UBE2O, Ubiquitin conjugating enzyme E2 O, Chlorocebus sabaeus

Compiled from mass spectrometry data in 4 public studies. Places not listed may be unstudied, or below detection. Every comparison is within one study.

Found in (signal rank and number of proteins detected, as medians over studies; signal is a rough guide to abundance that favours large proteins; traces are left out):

• COS-7 cells	no. 2500 of 7900 (1 study)
• Vero E6 cells	no. 2900 of 6100 (1 study)
• Vero E6 cells (Chlorocebus sabaeus with Severe acute respiratory syndrome coronavirus 2)	no. 2600 of 4400 (3 studies, 2000 to 3000)